## Dhx34, Probable ATP-dependent RNA helicase DHX34 in Mus musculus

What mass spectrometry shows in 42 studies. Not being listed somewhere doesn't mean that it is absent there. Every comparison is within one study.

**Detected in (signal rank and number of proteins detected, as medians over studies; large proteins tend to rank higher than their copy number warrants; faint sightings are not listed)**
• B cells: no. 2300 of 6800 (2 studies, 1400 to 3200)
• IMG microglial cells: no. 3100 of 8300 (1 study)
• microglia: no. 3400 of 7200 (2 studies, 3000 to 3800)
• thymus: no. 3700 of 7900 (2 studies, 2500 to 4800)
• naive CD4+ T cells: no. 2900 of 4500 (1 study)
• C2C12 cells: no. 3600 of 7200 (1 study)
• spinal cord macrophages: no. 4000 of 8400 (1 study)
• naive CD8+ T cells: no. 2900 of 4300 (1 study)
• spleen B cells: no. 3400 of 5900 (2 studies, 3200 to 3600)
• lymph node T cells: no. 3900 of 7000 (1 study)
• activated CD4+ T cells: no. 3300 of 4800 (1 study)
• embryonic fibroblasts: no. 4700 of 9000 (1 study)
• spleen: no. 4600 of 8800 (2 studies, 3400 to 5800)
• round spermatids: no. 4200 of 7000 (1 study)
• CD4+ T cells: no. 4300 of 7100 (1 study)
• Th17 cells: no. 4000 of 6000 (1 study)
• CD8+ T cells: no. 4400 of 7100 (5 studies, 2200 to 4800)
• B16-F10 cells: no. 4500 of 7400 (1 study)
• Th2 cells: no. 4500 of 7200 (2 studies, 4100 to 4800)
• embryo head: no. 4600 of 7400 (1 study)
• spermatocytes: no. 4500 of 7000 (1 study)
• cytotoxic T cells: no. 4300 of 6400 (2 studies, 4000 to 4700)
• ML-1 cells: no. 4600 of 7000 (1 study)
• blood progenitor cells: no. 5200 of 8300 (1 study)
• Hepa 1-6 cells: no. 5200 of 7800 (1 study)
• T cells: no. 5100 of 7400 (1 study)
• spermatogonia: no. 5100 of 7300 (1 study)
• lung: no. 6300 of 9700 (1 study)
• subcutaneous adipose tissue: no. 6100 of 8700 (1 study)
• glomeruli: no. 6800 of 9700 (1 study)

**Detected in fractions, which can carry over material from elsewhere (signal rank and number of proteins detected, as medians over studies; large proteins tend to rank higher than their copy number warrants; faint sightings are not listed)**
• C2C12 cells, nucleus: no. 1400 of 5800 (1 study)
• embryonic stem cells, chromatin: no. 1700 of 6100 (2 studies, 1000 to 2300)

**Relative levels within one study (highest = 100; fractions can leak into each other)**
• microglia 100, BV-2 cells 15, cultured microglia 1

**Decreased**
• primary B cells from mouse lymph nodes, activated in culture | LPS + IL-4 stimulation vs naive | 2.7× (n=3)
• primary B cells from mouse lymph nodes | activated vs naive | 1.9× (n=3)
• CD19+ B cells sorted from lymph nodes of adult C57BL/6 mice | LPS and IL-4 (24 h) vs naive | 1.7× (n=3)
• B cells purified from lymph nodes of adult C57BL/6 mice | anti-CD40 (40 h) vs naive | 1.8× (n=3)
• B cells purified from lymph nodes of adult C57BL/6 mice | anti-CD40 + IL-4 (40 h) vs naive | 2.4× (n=3)
• B cells purified from lymph nodes of adult C57BL/6 mice | anti-IgM + anti-CD40 + IL-4 (40 h) vs naive | 1.9× (n=3)
• B cells purified from lymph nodes of adult C57BL/6 mice | anti-IgM + IL-4 (40 h) vs naive | 2× (n=3)
• mouse embryonic fibroblasts and early iPSC colonies during reprogramming with Yamanaka factors | CYLD-deficient vs wild-type, day 3 of reprogramming | 1.5× (n=3)
• cultured primary mouse mast cells | IgE and IL-4 vs untreated | 1.8× (n=4)
• in vitro polarised CD4+ T cells from spleen and lymph nodes of mice | HDAC1 knockout vs wild type, under classical Th2 polarisation | 1.5× (n=4)

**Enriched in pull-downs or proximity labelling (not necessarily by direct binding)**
• anti-PROX1 and control IgG chromatin pull-downs from crosslinked nuclear extracts of liver of adult C57BL/6N mice | PROX1 pull-down vs control IgG | quantified only in PROX1 (n=4)

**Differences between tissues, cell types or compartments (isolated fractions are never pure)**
• Mus musculus T-cell blasts | TIS vs parental cell lysate | 9× higher (n=3)

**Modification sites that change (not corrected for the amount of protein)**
• S749 and/or S750 phosphorylation (Q9DBV3): mouse 3T3-L1 adipocytes differentiated in culture | chronic insulin vs untreated, both insulin-stimulated | 1.9× lower (n=4)
• S749 and/or S750 phosphorylation (Q9DBV3): mouse 3T3-L1 adipocytes differentiated in culture | dexamethasone vs untreated, both insulin-stimulated | 1.9× lower (n=4)
• S749 and/or S750 phosphorylation (Q9DBV3): mouse 3T3-L1 adipocytes differentiated in culture | dexamethasone vs untreated, both unstimulated | 2.3× lower (n=4)
• S765 phosphorylation (Q9DBV3): mouse 3T3-L1 adipocytes differentiated in culture | insulin (100 nM, 10 min) vs no insulin, in MPQ-treated cells | quantified only in MPQ insulin (n=4)